# Oryza sativa OsJ_31442 (phenylalanine--tRNA ligase)

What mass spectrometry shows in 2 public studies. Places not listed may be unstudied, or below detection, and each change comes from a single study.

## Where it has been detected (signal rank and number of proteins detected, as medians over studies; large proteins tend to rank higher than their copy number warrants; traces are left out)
- seed — no. 870 of 6000 (1 study)
- leaf — no. 2000 of 7700 (2 studies, 1100 to 2800)

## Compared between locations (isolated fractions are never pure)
- seed vs leaf [Oryza sativa]: 1.7-fold higher (n=3)